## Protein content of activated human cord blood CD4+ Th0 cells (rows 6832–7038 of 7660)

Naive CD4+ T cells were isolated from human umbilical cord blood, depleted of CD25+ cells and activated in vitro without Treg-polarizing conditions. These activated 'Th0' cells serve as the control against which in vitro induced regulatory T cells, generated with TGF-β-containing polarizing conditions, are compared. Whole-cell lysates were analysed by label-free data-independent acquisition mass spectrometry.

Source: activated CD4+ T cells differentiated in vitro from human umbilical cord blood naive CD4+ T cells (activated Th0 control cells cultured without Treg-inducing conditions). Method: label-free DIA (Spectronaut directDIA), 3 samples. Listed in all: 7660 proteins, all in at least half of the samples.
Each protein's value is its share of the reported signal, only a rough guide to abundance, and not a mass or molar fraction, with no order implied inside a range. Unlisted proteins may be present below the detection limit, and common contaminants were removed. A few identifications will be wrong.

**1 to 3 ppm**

| symbol | protein name |
| --- | --- |
| ACTG1 | Actin, cytoplasmic 2 |
| AGGF1 | Angiogenic factor with G patch and FHA domains 1 |
| AGPAT4 | 1-acyl-sn-glycerol-3-phosphate acyltransferase delta |
| AMIGO2 | Amphoterin-induced protein 2 |
| ANGEL1 | Protein angel homolog 1 |
| ANGEL2 | Protein angel homolog 2 |
| AP5Z1 | AP-5 complex subunit zeta-1 |
| ARL13B | ADP-ribosylation factor-like protein 13B |
| ASB7 | Ankyrin repeat and SOCS box protein 7 |
| ASL | Argininosuccinate lyase |
| ASTE1 | Single-strand DNA endonuclease ASTE1 |
| ATG2A | Autophagy-related protein 2 homolog A |
| ATG7 | Ubiquitin-like modifier-activating enzyme ATG7 |
| ATOX1 | Copper transport protein ATOX1 |
| ATP5MC1/ATP5MC3/ATP5MC2 | ATP synthase F(0) complex subunit C1, mitochondrial |
| BAZ2B | Bromodomain adjacent to zinc finger domain protein 2B |
| BEND5 | BEN domain-containing protein 5 |
| BIRC2 | Baculoviral IAP repeat-containing protein 2 |
| BLTP3B | Bridge-like lipid transfer protein family member 3B |
| BORCS7 | BLOC-1-related complex subunit 7 |
| BPGM | Bisphosphoglycerate mutase |
| BUB1 | Mitotic checkpoint serine/threonine-protein kinase BUB1 |
| C2orf42 | Uncharacterized protein C2orf42 |
| CAPN5 | Calpain-5 |
| CARMIL1 | F-actin-uncapping protein LRRC16A |
| CDH23 | Cadherin-23 |
| CEP295 | Centrosomal protein of 295 kDa |
| CHD6 | Chromodomain-helicase-DNA-binding protein 6 |
| CIC | Protein capicua homolog |
| CTNND1 | Catenin delta-1 |
| CYBRD1 | Plasma membrane ascorbate-dependent reductase CYBRD1 |
| CYSLTR1 | Cysteinyl leukotriene receptor 1 |
| DALRD3 | DALR anticodon-binding domain-containing protein 3 |
| DDX59 | Probable ATP-dependent RNA helicase DDX59 |
| DGCR6 | Protein DGCR6 |
| DIXDC1 | Dixin |
| DNAJC25 | DnaJ homolog subfamily C member 25 |
| DUSP3 | Dual specificity protein phosphatase 3 |
| DZIP3 | E3 ubiquitin-protein ligase DZIP3 |
| E2F2 | Transcription factor E2F2 |
| EAF1 | ELL-associated factor 1 |
| EEIG1 | Early estrogen-induced gene 1 protein |
| ELL2 | RNA polymerase II elongation factor ELL2 |
| EPHB6 | Ephrin type-B receptor 6 |
| EPHX4 | Epoxide hydrolase 4 |
| ETNK1 | Ethanolamine kinase 1 |
| EXT1 | Exostosin-1 |
| FAM185A | Protein FAM185A |
| FAM204A | Protein FAM204A |
| FOXN3 | Forkhead box protein N3 |
| FRRS1 | Ferric-chelate reductase 1 |
| FSCN1 | Fascin |
| FYCO1 | FYVE and coiled-coil domain-containing protein 1 |
| GCNT1 | Beta-1,3-galactosyl-O-glycosyl-glycoprotein beta-1,6-N-acetylglucosaminyltransferase |
| GEMIN2 | Gem-associated protein 2 |
| GNPNAT1 | Glucosamine 6-phosphate N-acetyltransferase |
| GYG1 | Glycogenin-1 |
| HACE1 | E3 ubiquitin-protein ligase HACE1 |
| HBEGF | Proheparin-binding EGF-like growth factor |
| HDDC2 | 5'-deoxynucleotidase HDDC2 |
| HELZ2 | 3'-5' exoribonuclease HELZ2 |
| HIC1 | Hypermethylated in cancer 1 protein |
| HIVEP1 | Zinc finger protein 40 |
| HMBS | Porphobilinogen deaminase |
| IFIT1 | Antiviral innate immune response effector IFIT1 |
| ITGA1 | Integrin alpha-1 |
| KBTBD8 | Kelch repeat and BTB domain-containing protein 8 |
| KIAA0586 | Protein TALPID3 |
| KIAA0930 | Uncharacterized protein KIAA0930 |
| KIAA1143 | Uncharacterized protein KIAA1143 |
| KIF1C | Kinesin-like protein KIF1C |
| KPNA5 | Importin subunit alpha-6 |
| LAGE3 | EKC/KEOPS complex subunit LAGE3 |
| LRFN1 | Leucine-rich repeat and fibronectin type III domain-containing protein 1 |
| LRP1 | Prolow-density lipoprotein receptor-related protein 1 |
| LRR1 | Leucine-rich repeat protein 1 |
| LXN | Latexin |
| MAP3K2 | Mitogen-activated protein kinase kinase kinase 2 |
| MCPH1 | Microcephalin |
| METTL26 | Methyltransferase-like 26 |
| MKLN1 | Muskelin |
| MMADHC | Cobalamin trafficking protein CblD |
| MPLKIP | M-phase-specific PLK1-interacting protein |
| MSANTD2 | Myb/SANT-like DNA-binding domain-containing protein 2 |
| MSANTD4 | Myb/SANT-like DNA-binding domain-containing protein 4 |
| MT-ND2 | NADH-ubiquinone oxidoreductase chain 2 |
| MVB12A | Multivesicular body subunit 12A |
| MYBL2 | Myb-related protein B |
| NADSYN1 | Glutamine-dependent NAD(+) synthetase |
| NAP1L5 | Nucleosome assembly protein 1-like 5 |
| NHEJ1 | Non-homologous end-joining factor 1 |
| NHLRC3 | NHL repeat-containing protein 3 |
| NR2C1 | Nuclear receptor subfamily 2 group C member 1 |
| NSUN6 | tRNA (cytosine(72)-C(5))-methyltransferase NSUN6 |
| NT5DC1 | 5'-nucleotidase domain-containing protein 1 |
| OCC1 | Overexpressed in colon carcinoma 1 protein |
| PAK4 | Serine/threonine-protein kinase PAK 4 |
| PAM | Peptidyl-glycine alpha-amidating monooxygenase |
| PAQR7 | Membrane progestin receptor alpha |
| PARD6B | Partitioning defective 6 homolog beta |
| PCBD1 | Pterin-4-alpha-carbinolamine dehydratase |
| PDLIM5 | PDZ and LIM domain protein 5 |
| PGM2L1 | Glucose 1,6-bisphosphate synthase |
| PIGH | Phosphatidylinositol N-acetylglucosaminyltransferase subunit H |
| PIGV | GPI alpha-1,6-mannosyltransferase 2 |
| PITPNM2 | Membrane-associated phosphatidylinositol transfer protein 2 |
| PKNOX1 | Homeobox protein PKNOX1 |
| PLEKHO2 | Pleckstrin homology domain-containing family O member 2 |
| PLXNB2 | Plexin-B2 |
| POLI | DNA polymerase iota |
| POMT2 | Protein O-mannosyl-transferase 2 |
| PPP1R21 | Protein phosphatase 1 regulatory subunit 21 |
| PPP1R35 | Protein phosphatase 1 regulatory subunit 35 |
| PPP1R3D | Protein phosphatase 1 regulatory subunit 3D |
| PPP2R3C | Serine/threonine-protein phosphatase 2A regulatory subunit B'' subunit gamma |
| PROCR | Endothelial protein C receptor |
| PROSER3 | Proline and serine-rich protein 3 |
| PSEN2 | Presenilin-2 |
| R3HDM4 | R3H domain-containing protein 4 |
| RABGEF1 | Rab5 GDP/GTP exchange factor |
| RABL2A | Rab-like protein 2A |
| RALGAPA2 | Ral GTPase-activating protein subunit alpha-2 |
| RANBP10 | Ran-binding protein 10 |
| RELL1 | RELT-like protein 1 |
| RERE | Arginine-glutamic acid dipeptide repeats protein |
| RFWD3 | E3 ubiquitin-protein ligase RFWD3 |
| RINL | Ras and Rab interactor-like protein |
| RMND5A | E3 ubiquitin-protein transferase RMND5A |
| RNF166 | E3 ubiquitin-protein ligase RNF166 |
| RNF19A | E3 ubiquitin-protein ligase RNF19A |
| RNF26 | E3 ubiquitin-protein ligase RNF26 |
| RPS6KA5 | Ribosomal protein S6 kinase alpha-5 |
| RUBCN | Run domain Beclin-1-interacting and cysteine-rich domain-containing protein |
| RWDD1 | RWD domain-containing protein 1 |
| S1PR2 | Sphingosine 1-phosphate receptor 2 |
| SCNM1 | Sodium channel modifier 1 |
| SEC14L1 | SEC14-like protein 1 |
| SETD9 | SET domain-containing protein 9 |
| SETDB1 | Histone-lysine N-methyltransferase SETDB1 |
| SFI1 | Protein SFI1 homolog |
| SFT2D2 | Vesicle transport protein SFT2B |
| SHLD3 | Shieldin complex subunit 3 |
| SKA1 | SKA complex subunit 1 |
| SLA | Src-like-adapter |
| SLC25A26 | Mitochondrial S-adenosylmethionine carrier protein |
| SLC25A36 | Solute carrier family 25 member 36 |
| SLC35D1 | Nucleotide sugar transporter SLC35D1 |
| SMG8 | Nonsense-mediated mRNA decay factor SMG8 |
| SMYD5 | Protein-lysine N-trimethyltransferase SMYD5 |
| SNAP47 | Synaptosomal-associated protein 47 |
| SNAPC2 | snRNA-activating protein complex subunit 2 |
| SOS1 | Son of sevenless homolog 1 |
| SPATS2 | Spermatogenesis-associated serine-rich protein 2 |
| SPHK2 | Sphingosine kinase 2 |
| SRGAP2 | SLIT-ROBO Rho GTPase-activating protein 2 |
| ST6GALNAC4 | Alpha-N-acetyl-neuraminyl-2,3-beta-galactosyl-1,3-N-acetyl-galactosaminide alpha-2,6-sialyltransferase |
| STK25 | Serine/threonine-protein kinase 25 |
| STRADB | STE20-related kinase adapter protein beta |
| SYP | Synaptophysin |
| TACC2 | Transforming acidic coiled-coil-containing protein 2 |
| TASP1 | Threonine aspartase 1 |
| TBPL1 | TATA box-binding protein-like 1 |
| TCHP | Trichoplein keratin filament-binding protein |
| TEAD1/TEAD4/TEAD2/… | Transcriptional enhancer factor TEF-1 |
| TLR2 | Toll-like receptor 2 |
| TMEM175 | Endosomal/lysosomal proton channel TMEM175 |
| TNFRSF9 | Tumor necrosis factor receptor superfamily member 9 |
| TRBV24-1 | T cell receptor beta variable 24-1 |
| TRERF1 | Transcriptional-regulating factor 1 |
| TRPM2 | Transient receptor potential cation channel subfamily M member 2 |
| TTK | Dual specificity protein kinase TTK |
| TUT4 | Terminal uridylyltransferase 4 |
| TXNDC16 | Thioredoxin domain-containing protein 16 |
| UPRT | Uracil phosphoribosyltransferase homolog |
| UQCC6 | Ubiquinol-cytochrome c reductase complex assembly factor 6 |
| USP34 | Ubiquitin carboxyl-terminal hydrolase 34 |
| VPS50 | Syndetin |
| VPS8 | Vacuolar protein sorting-associated protein 8 homolog |
| ZFYVE21 | Zinc finger FYVE domain-containing protein 21 |
| ZMIZ2 | Zinc finger MIZ domain-containing protein 2 |
| ZNF189 | Zinc finger protein 189 |
| ZNF217 | Zinc finger protein 217 |
| ZNF330 | Zinc finger protein 330 |
| ZNF460 | Zinc finger protein 460 |
| ZNF557 | Zinc finger protein 557 |
| ZNF91 | Zinc finger protein 91 |
| ZSWIM8 | Zinc finger SWIM domain-containing protein 8 |
| ZYG11B | Protein zyg-11 homolog B |

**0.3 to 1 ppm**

| symbol | name |
| --- | --- |
| AFAP1 | Actin filament-associated protein 1 |
| ATG13 | Autophagy-related protein 13 |
| CNOT4 | CCR4-NOT transcription complex subunit 4 |
| EEF1AKMT4 | EEF1A lysine methyltransferase 4 |
| HERC5 | E3 ISG15--protein ligase HERC5 |
| KIAA1328 | Protein hinderin |
| KLHL12 | Kelch-like protein 12 |
| MADD | MAP kinase-activating death domain protein |
| MED10 | Mediator of RNA polymerase II transcription subunit 10 |
| MICALL1 | MICAL-like protein 1 |
| MLLT11 | Protein AF1q |
| MYO1F | Unconventional myosin-If |
| NCR3 | Natural cytotoxicity triggering receptor 3 |
| PCSK7 | Proprotein convertase subtilisin/kexin type 7 |
| PGAP6 | Post-GPI attachment to proteins factor 6 |
| RGS3 | Regulator of G-protein signaling 3 |
| SENP6 | Sentrin-specific protease 6 |
| TAF1D | TATA box-binding protein-associated factor RNA polymerase I subunit D |
| ZER1 | Protein zer-1 homolog |